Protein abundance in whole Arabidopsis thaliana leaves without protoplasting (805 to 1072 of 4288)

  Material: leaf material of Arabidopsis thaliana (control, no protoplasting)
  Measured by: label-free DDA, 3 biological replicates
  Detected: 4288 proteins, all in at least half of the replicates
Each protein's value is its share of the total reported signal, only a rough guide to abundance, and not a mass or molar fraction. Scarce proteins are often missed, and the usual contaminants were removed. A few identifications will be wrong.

gene name	protein id	protein	abundance (%)
CHLD	Q9SJE1	Magnesium-chelatase subunit ChlD, chloroplastic	0.02
SDH6	Q941A6	Succinate dehydrogenase subunit 6, mitochondrial	0.02
ENODL19	Q9STZ8	Early nodulin-like protein 19	0.02
ACLA-3	O80526	ATP-citrate synthase alpha chain protein 3	0.02
EIF4A3	Q94A52	Eukaryotic initiation factor 4A-III homolog	0.02
CML13	Q94AZ4	Probable calcium-binding protein CML13	0.02
At1g12230	AT1G12230	Aldolase superfamily protein	0.019
PORC	O48741	Protochlorophyllide reductase C, chloroplastic	0.019
CYP83B1	O65782	Cytochrome P450 83B1	0.019
At2g20760	Q9SKU1	Clathrin light chain 1	0.019
At2g21250	AT2G21250	NAD(P)-linked oxidoreductase superfamily protein	0.019
At5g05010	Q93Y22	Coatomer subunit delta	0.019
MFP2	Q9ZPI5	Peroxisomal fatty acid beta-oxidation multifunctional protein MFP2	0.019
NAA15	Q8VZM1	N-terminal acetyltransferase A complex auxiliary subunit NAA15	0.019
RPN6	Q9LP45	26S proteasome non-ATPase regulatory subunit 11 homolog	0.019
BGAL4	Q9SCV8	Beta-galactosidase 4	0.019
At1g66430	Q9C524	Probable fructokinase-6, chloroplastic	0.019
NTR2	Q39242	Thioredoxin reductase 2	0.019
UGT72B1	Q9M156	UDP-glycosyltransferase 72B1	0.019
RPL31	Q9FWS4	Large ribosomal subunit protein bL31c	0.019
At5g18470	AT5G18470	Curculin-like (mannose-binding) lectin family protein	0.019
RGGC	Q9LVT8	RGG repeats nuclear RNA binding protein C	0.019
ADNT1	O04619	Mitochondrial adenine nucleotide transporter ADNT1	0.019
CCT5	O04450	T-complex protein 1 subunit epsilon	0.019
OEP163	O48528	Outer envelope pore protein 16-3, chloroplastic/mitochondrial	0.019
SECA1	Q9SYI0	Protein translocase subunit SECA1, chloroplastic	0.019
RPN11	Q9LT08	26S proteasome non-ATPase regulatory subunit 14 homolog	0.019
PBF1	P42742	Proteasome subunit beta type-1	0.019
AT3G11070.1	AT3G11070.1	Outer membrane OMP85 family protein	0.019
At5g53850	Q9FN41	Probable bifunctional methylthioribulose-1-phosphate dehydratase/enolase-phosphatase E1	0.019
GDH2	Q38946	Glutamate dehydrogenase 2	0.019
PAP13	Q8S9M1	Probable plastid-lipid-associated protein 13, chloroplastic	0.019
LTP1	Q42589	Non-specific lipid-transfer protein 1	0.019
CBR1	Q9ZNT1	NADH--cytochrome b5 reductase 1	0.018
TL17	P81760	Thylakoid lumenal 17.4 kDa protein, chloroplastic	0.018
AT3G09980.1	AT3G09980.1	Family of unknown function (DUF662)	0.018
PFP-BETA2	F4JGR5	Pyrophosphate--fructose 6-phosphate 1-phosphotransferase subunit beta 2	0.018
At1g64390	Q42059	Endoglucanase 6	0.018
FKBP16-3	O22870	Peptidyl-prolyl cis-trans isomerase FKBP16-3, chloroplastic	0.018
SHM3	Q94JQ3	Serine hydroxymethyltransferase 3, chloroplastic	0.018
TSN2	Q9FLT0	Ribonuclease TUDOR 2	0.018
PSAE1	Q9S831	Photosystem I reaction center subunit IV A, chloroplastic	0.018
KTI5	Q9LMU2	Kunitz trypsin inhibitor 5	0.018
At2g27680	AT2G27680	NAD(P)-linked oxidoreductase superfamily protein	0.018
RPL23A	P49690	Large ribosomal subunit protein uL14x/uL14z/uL14y	0.018
At2g35410	AT2G35410	RNA-binding (RRM/RBD/RNP motifs) family protein	0.018
KAS1	P52410	3-oxoacyl-[acyl-carrier-protein] synthase I, chloroplastic	0.018
CCT4	Q9LV21	T-complex protein 1 subunit delta	0.018
RPL21	P51412	Large ribosomal subunit protein bL21c	0.018
RH6	Q94BV4	DEAD-box ATP-dependent RNA helicase 6	0.018
ARD3	Q8W108	Acireductone dioxygenase 3	0.018
CYS6	Q8H0X6	Cysteine proteinase inhibitor 6	0.018
At3g25700	AT3G25700	Eukaryotic aspartyl protease family protein	0.018
ACR12	Q9LZ23	ACT domain-containing protein ACR12	0.018
TPS1	Q9SYM4	Alpha,alpha-trehalose-phosphate synthase [UDP-forming] 1	0.018
ALDH5F1	Q9SAK4	Succinate-semialdehyde dehydrogenase, mitochondrial	0.018
ISPH	Q94B35	4-hydroxy-3-methylbut-2-enyl diphosphate reductase, chloroplastic	0.018
PGIC	P34795	Glucose-6-phosphate isomerase, cytosolic	0.018
RACK1B	Q9C4Z6	Small ribosomal subunit protein RACK1y	0.018
At4g10280	AT4G10280	RmlC-like cupins superfamily protein	0.018
REC2	F4JKH6	Protein REDUCED CHLOROPLAST COVERAGE 2	0.018
BCAT3	Q9M401	Branched-chain-amino-acid aminotransferase 3, chloroplastic	0.018
PAC1	O81148	Proteasome subunit alpha type-4-A	0.018
LTL1	Q9M8Y5	GDSL esterase/lipase LTL1	0.018
SPP2	Q9SJ66	Probable sucrose-phosphatase 2	0.018
PIP2-1	P43286	Aquaporin PIP2-1	0.018
MFP1	Q9LW85	MAR-binding filament-like protein 1	0.018
UGT78D2	Q9LFJ8	Flavonol 3-O-glucosyltransferase	0.018
ACLA-1	Q9SGY2	ATP-citrate synthase alpha chain protein 1	0.017
At4g10480	Q9SZY1	Nascent polypeptide-associated complex subunit alpha-like protein 4	0.017
PAB1	O23708	Proteasome subunit alpha type-2-A	0.017
At2g33210	Q8L7B5	Chaperonin CPN60-like 1, mitochondrial	0.017
BAM3	O23553	Beta-amylase 3, chloroplastic	0.017
EIF(ISO)4G1	Q93ZT6	Eukaryotic translation initiation factor isoform 4G-1	0.017
At5g47570	Q9FGK0	NADH dehydrogenase [ubiquinone] 1 beta subcomplex subunit 8, mitochondrial	0.017
At2g35040	AT2G35040	AICARFT/IMPCHase bienzyme family protein	0.017
GLYR1	Q9LSV0	Glyoxylate/succinic semialdehyde reductase 1	0.017
UGE3	Q8LDN8	Bifunctional UDP-glucose 4-epimerase and UDP-xylose 4-epimerase 3	0.017
DAP	Q93ZN9	LL-diaminopimelate aminotransferase, chloroplastic	0.017
HCF173	Q8W4D6	Protein HIGH CHLOROPHYLL FLUORESCENCE PHENOTYPE 173, chloroplastic	0.017
ALS	P17597	Acetolactate synthase, chloroplastic	0.017
At5g27470	Q39230	Serine--tRNA ligase, cytoplasmic	0.017
At5g11560	AT5G11560	catalytics	0.017
GSTF4	Q84TK0	Glutathione S-transferase F4	0.017
APL2	P55230	Glucose-1-phosphate adenylyltransferase large subunit 2, chloroplastic	0.017
AT3G23700.1	AT3G23700.1	Nucleic acid-binding proteins superfamily	0.017
CPK3	Q42479	Calcium-dependent protein kinase 3	0.017
CEQORH	Q9SV68	Chloroplast envelope quinone oxidoreductase homolog	0.017
At3g23300	Q8H118	Probable methyltransferase PMT1	0.017
ASNAP2	Q9SPE6	Alpha-soluble NSF attachment protein 2	0.017
UXS1	Q8VZC0	UDP-glucuronic acid decarboxylase 1	0.017
At1g30630	Q9SA78	Coatomer subunit epsilon-1	0.017
NIR1	Q39161	Ferredoxin--nitrite reductase, chloroplastic	0.017
VHA-a3	Q8W4S4	V-type proton ATPase subunit a3	0.017
RPS11C	P42733	Small ribosomal subunit protein uS17x	0.017
ALATS	P36428	Alanine--tRNA ligase	0.017
BOU	Q93XM7	Mitochondrial carnitine/acylcarnitine carrier-like protein	0.017
At5g19580	AT5G19580	glyoxal oxidase-related protein	0.017
HSP90-2	P55737	Heat shock protein 90-2	0.017
ACS	B9DGD6	Acetyl-coenzyme A synthetase, chloroplastic/glyoxysomal	0.017
FBA5	O65581	Fructose-bisphosphate aldolase 5, cytosolic	0.017
At1g18070	AT1G18070	Translation elongation factor EF1A/initiation factor IF2gamma family protein	0.017
At5g27670	Q94F49	Probable histone H2A.5	0.017
STR4	Q9M158	Rhodanese-like domain-containing protein 4, chloroplastic	0.017
RH38	Q93ZG7	DEAD-box ATP-dependent RNA helicase 38	0.017
GWD3	Q6ZY51	Phosphoglucan, water dikinase, chloroplastic	0.017
AIR12	Q94BT2	Auxin-induced in root cultures protein 12	0.017
FTSZ2-2	Q9LXJ0	Cell division protein FtsZ homolog 2-2, chloroplastic	0.017
RPL6A	Q9FZ76	Large ribosomal subunit protein eL6z	0.017
SYNC1	Q9SW96	Asparagine--tRNA ligase, cytoplasmic 1	0.017
PLAT1	O65660	PLAT domain-containing protein 1	0.016
At5g14910	AT5G14910	Heavy metal transport/detoxification superfamily protein	0.016
CRY1	Q43125	Cryptochrome-1	0.016
accD	P56765	Acetyl-coenzyme A carboxylase carboxyl transferase subunit beta, chloroplastic	0.016
VSR4	Q56ZQ3	Vacuolar-sorting receptor 4	0.016
PAF1	P34066	Proteasome subunit alpha type-1-A	0.016
At1g17220	Q9SHI1	Translation initiation factor IF-2, chloroplastic	0.016
G6PD5	Q9LK23	Glucose-6-phosphate 1-dehydrogenase 5, cytoplasmic	0.016
AT4G16450.2	AT4G16450.2	unknown protein	0.016
PPOX1	P55826	Protoporphyrinogen oxidase 1, chloroplastic	0.016
RTM2	Q9M670	Protein RESTRICTED TEV MOVEMENT 2	0.016
At1g23130	AT1G23130	Polyketide cyclase/dehydrase and lipid transport superfamily protein	0.016
At5g25754	AT5G25754	RNA polymerase I-associated factor PAF67	0.016
SVR3	F4K410	Putative elongation factor TypA-like SVR3, chloroplastic	0.016
APXS	Q42592	L-ascorbate peroxidase S, chloroplastic/mitochondrial	0.016
TIF3F1	O04202	Eukaryotic translation initiation factor 3 subunit F	0.016
FLA1	Q9FM65	Fasciclin-like arabinogalactan protein 1	0.016
At3g62820	AT3G62820	Plant invertase/pectin methylesterase inhibitor superfamily protein	0.016
AHASS1	Q93YZ7	Acetolactate synthase small subunit 1, chloroplastic	0.016
At2g27140	AT2G27140	HSP20-like chaperones superfamily protein	0.016
At1g01080	AT1G01080	RNA-binding (RRM/RBD/RNP motifs) family protein	0.016
IDH5	Q945K7	Isocitrate dehydrogenase [NAD] catalytic subunit 5, mitochondrial	0.016
PMDH1	O82399	Malate dehydrogenase 1, peroxisomal	0.016
PP2A1	O81865	Protein PHLOEM PROTEIN 2-LIKE A1	0.016
THRRS	O04630	Threonine--tRNA ligase, mitochondrial 1	0.016
CEL1	Q9CAC1	Endoglucanase 8	0.016
PRF2	Q42418	Profilin-2	0.016
At3g17020	AT3G17020	Adenine nucleotide alpha hydrolases-like superfamily protein	0.016
AT1G17100.1	AT1G17100.1	SOUL heme-binding family protein	0.016
TUBB5	P29513	Tubulin beta-5 chain	0.016
RPL31A	Q9SLL7	Large ribosomal subunit protein eL31z	0.016
PSB27-1	Q9LR64	Photosystem II repair protein PSB27-H1, chloroplastic	0.016
rps12-A	P62126	Small ribosomal subunit protein uS12cz/uS12cy	0.016
NUA	A4GSN8	Nuclear-pore anchor	0.016
At1g07360	Q9LNV5	Zinc finger CCCH domain-containing protein 4	0.016
GSTU27	Q9LZG7	Glutathione S-transferase U27	0.016
RPL28A	O82204	Large ribosomal subunit protein eL28z	0.016
AGT2	Q940M2	Alanine--glyoxylate aminotransferase 2 homolog 1, mitochondrial	0.016
TUBB9	P29517	Tubulin beta-9 chain	0.016
AT5G08050.1	AT5G08050.1	Protein of unknown function (DUF1118)	0.016
GDH1	Q43314	Glutamate dehydrogenase 1	0.016
AIM1	Q9ZPI6	Peroxisomal fatty acid beta-oxidation multifunctional protein AIM1	0.015
At3g22142	AT3G22142	Bifunctional inhibitor/lipid-transfer protein/seed storage 2S albumin superfamily protein	0.015
HSP70-7	Q9LTX9	Heat shock 70 kDa protein 7, chloroplastic	0.015
RPS10C	Q9LTF2	Small ribosomal subunit protein eS10x	0.015
UCR1-2	Q9LYR2	Cytochrome b-c1 complex subunit Rieske-2, mitochondrial	0.015
AATP1	Q39002	ADP,ATP carrier protein 1, chloroplastic	0.015
POP2	Q94CE5	Gamma-aminobutyrate transaminase POP2, mitochondrial	0.015
DPE2	Q8RXD9	4-alpha-glucanotransferase DPE2	0.015
RPN3A	Q9LNU4	26S proteasome non-ATPase regulatory subunit 3 homolog A	0.015
BPA1	Q9LFD5	Binding partner of ACD11 1	0.015
TIL	Q9FGT8	Temperature-induced lipocalin-1	0.015
LACS1	O22898	Long chain acyl-CoA synthetase 1	0.015
DAPF	Q9LFG2	Diaminopimelate epimerase, chloroplastic	0.015
At1g49740	AT1G49740	PLC-like phosphodiesterases superfamily protein	0.015
At5g22580	Q9FK81	Stress-response A/B barrel domain-containing protein At5g22580	0.015
At4g10320	F4JLM5	Isoleucine--tRNA ligase, cytoplasmic	0.015
KAB1	O23016	Probable voltage-gated potassium channel subunit beta	0.015
VIPP1	O80796	Membrane-associated protein VIPP1, chloroplastic	0.015
psbA	P83755	Photosystem II protein D1	0.015
HISN4	Q9SZ30	Imidazole glycerol phosphate synthase hisHF, chloroplastic	0.015
MPPalpha2	O04308	Probable mitochondrial-processing peptidase subunit alpha-2, chloroplastic/mitochondrial	0.015
DRT112	P42699	Plastocyanin major isoform, chloroplastic	0.015
NAD7	P93306	NADH dehydrogenase [ubiquinone] iron-sulfur protein 2	0.015
DIR21	Q9SS03	Dirigent protein 21	0.015
G6PD1	Q43727	Glucose-6-phosphate 1-dehydrogenase 1, chloroplastic	0.015
At1g75280	P52577	Isoflavone reductase homolog P3	0.015
At1g08880	O04848	Probable histone H2AXa	0.015
AT5G14670.1	AT5G14670.1	ADP-ribosylation factor A1B	0.015
CLPR4	Q8LB10	ATP-dependent Clp protease proteolytic subunit-related protein 4, chloroplastic	0.015
At1g74260	Q9M8D3	Probable phosphoribosylformylglycinamidine synthase, chloroplastic/mitochondrial	0.015
At3g22850	AT3G22850	Aluminium induced protein with YGL and LRDR motifs	0.015
NAD9	Q95748	NADH dehydrogenase [ubiquinone] iron-sulfur protein 3	0.015
CYP74A	Q96242	Allene oxide synthase, chloroplastic	0.015
CP12-1	O22914	Calvin cycle protein CP12-1, chloroplastic	0.015
RPP1A	Q8LCW9	Large ribosomal subunit protein P1w	0.015
UPP	Q9M336	Uracil phosphoribosyltransferase, chloroplastic	0.015
ABCE2	Q8LPJ4	ABC transporter E family member 2	0.015
GSDA	Q94BU8	Guanosine deaminase	0.015
RABH1B	O80501	Ras-related protein RABH1b	0.015
HXK1	Q42525	Hexokinase-1	0.015
DRP2B	Q9LQ55	Dynamin-2B	0.015
UGGT	Q0WL80	UDP-glucose:glycoprotein glucosyltransferase	0.015
At3g05950	Q9SFF9	Germin-like protein subfamily 1 member 7	0.015
RBP45C	Q93W34	Polyadenylate-binding protein RBP45C	0.015
At2g46630	AT2G46630	unknown protein	0.015
At4g13780	Q9SVN5	Methionine--tRNA ligase, cytoplasmic	0.015
PAB8	Q9FXA2	Polyadenylate-binding protein 8	0.015
At5g11810	AT5G11810	unknown protein	0.015
AGO4	Q9ZVD5	Protein argonaute 4	0.015
At5g16210	AT5G16210	HEAT repeat-containing protein	0.015
AT3G61540.1	AT3G61540.1	alpha/beta-Hydrolases superfamily protein	0.015
At4g17830	Q9C5C4	Acetylornithine deacetylase	0.014
PPI1	O23144	Proton pump-interactor 1	0.014
GRF2	Q01525	14-3-3-like protein GF14 omega	0.014
RHM1	Q9SYM5	Trifunctional UDP-glucose 4,6-dehydratase/UDP-4-keto-6-deoxy-D-glucose 3,5-epimerase/UDP-4-keto-L-rhamnose-reductase RHM1	0.014
IDH1	Q8LFC0	Isocitrate dehydrogenase [NAD] regulatory subunit 1, mitochondrial	0.014
PFD2	Q9LJ98	Prefoldin subunit 2	0.014
At2g22230	AT2G22230	Thioesterase superfamily protein	0.014
PRP8A	Q9SSD2	Pre-mRNA-processing-splicing factor 8A	0.014
PNP1	Q8GZQ3	Polyribonucleotide nucleotidyltransferase 1, chloroplastic	0.014
At4g01700	AT4G01700	Chitinase family protein	0.014
At1g67350	AT1G67350	unknown protein	0.014
BGLU40	Q9FZE0	Beta-glucosidase 40	0.014
PHOS32	Q8VYN9	Universal stress protein PHOS32	0.014
FXG1	Q9FXE5	Alpha-L-fucosidase 3	0.014
DRT100	Q00874	DNA damage-repair/toleration protein DRT100	0.014
CGS1	P55217	Cystathionine gamma-synthase 1, chloroplastic	0.014
At4g31340	AT4G31340	myosin heavy chain-related	0.014
ABCG36	Q9XIE2	ABC transporter G family member 36	0.014
PSAN	P49107	Photosystem I reaction center subunit N, chloroplastic	0.014
PMM	O80840	Phosphomannomutase	0.014
ALPHAC-AD	Q8LPK4	AP-2 complex subunit alpha-2	0.014
At5g46070	AT5G46070	Guanylate-binding family protein	0.014
GPX2	O04922	Probable glutathione peroxidase 2	0.014
MCCA	Q42523	Methylcrotonoyl-CoA carboxylase subunit alpha, mitochondrial	0.014
At1g52510	AT1G52510	alpha/beta-Hydrolases superfamily protein	0.014
SRF7	Q9LUL4	Protein STRUBBELIG-RECEPTOR FAMILY 7	0.014
APT1	P31166	Adenine phosphoribosyltransferase 1, chloroplastic	0.014
At5g64270	AT5G64270	splicing factor, putative	0.014
S-ACP-DES1	Q9LF04	Stearoyl-[acyl-carrier-protein] 9-desaturase 1, chloroplastic	0.014
AT3G55220.1	AT3G55220.1	Cleavage and polyadenylation specificity factor (CPSF) A subunit protein	0.014
At5g10920	Q9LEU8	Argininosuccinate lyase, chloroplastic	0.014
RPS12A	Q9S9P1	Small ribosomal subunit protein eS12z	0.014
AT2G30200.1	AT2G30200.1	catalytics	0.014
RPN2	Q93Z16	Dolichyl-diphosphooligosaccharide--protein glycosyltransferase subunit 2	0.014
AT1G29250.1	AT1G29250.1	Alba DNA/RNA-binding protein	0.014
PSBQ2	Q41932	Oxygen-evolving enhancer protein 3-2, chloroplastic	0.014
LYSA2	Q94A94	Diaminopimelate decarboxylase 2, chloroplastic	0.014
At5g14450	Q9LY84	GDSL esterase/lipase At5g14450	0.014
TIF3H1	Q9C5Z2	Eukaryotic translation initiation factor 3 subunit H	0.014
SAHH2	Q9LK36	Adenosylhomocysteinase 2	0.014
ECA4	Q9XES1	Calcium-transporting ATPase 4, endoplasmic reticulum-type	0.014
ERD14	P42763	Dehydrin ERD14	0.014
APA1	O65390	Aspartic proteinase A1	0.014
At1g80480	AT1G80480	plastid transcriptionally active 17	0.014
PAB4	O22173	Polyadenylate-binding protein 4	0.014
PAD2	O24616	Proteasome subunit alpha type-7-B	0.014
CAT1	Q96528	Catalase-1	0.014
BXL5	Q9LJN4	Probable beta-D-xylosidase 5	0.014
At5g13850	Q6ICZ8	Nascent polypeptide-associated complex subunit alpha-like protein 3	0.014
At3g23600	AT3G23600	alpha/beta-Hydrolases superfamily protein	0.014
HAT	Q9M2N5	Zinc finger BED domain-containing protein DAYSLEEPER	0.014
ANN2	Q9XEE2	Annexin D2	0.014
MPK12	Q8GYQ5	Mitogen-activated protein kinase 12	0.014
At1g71500	AT1G71500	Rieske (2Fe-2S) domain-containing protein	0.013
VLN3	O81645	Villin-3	0.013
At3g12800	Q9LTV6	Peroxisomal 2,4-dienoyl-CoA reductase [(3E)-enoyl-CoA-producing]	0.013
EXL4	Q9FY71	Protein EXORDIUM-like 4	0.013
CYP83A1	P48421	Cytochrome P450 83A1	0.013
BGAL5	Q9MAJ7	Beta-galactosidase 5	0.013
At5g20970	AT5G20970	HSP20-like chaperones superfamily protein	0.013
CRD1	Q9M591	Magnesium-protoporphyrin IX monomethyl ester [oxidative] cyclase, chloroplastic	0.013
At5g65750	AT5G65750	2-oxoglutarate dehydrogenase, E1 component	0.013
NRS/ER	Q9LQ04	Bifunctional dTDP-4-dehydrorhamnose 3,5-epimerase/dTDP-4-dehydrorhamnose reductase	0.013
At2g47380	O22912	Probable cytochrome c oxidase subunit 5C-1	0.013
At1g26850	B9DFI7	Probable methyltransferase PMT2	0.013
VCS	Q9LTT8	Enhancer of mRNA-decapping protein 4	0.013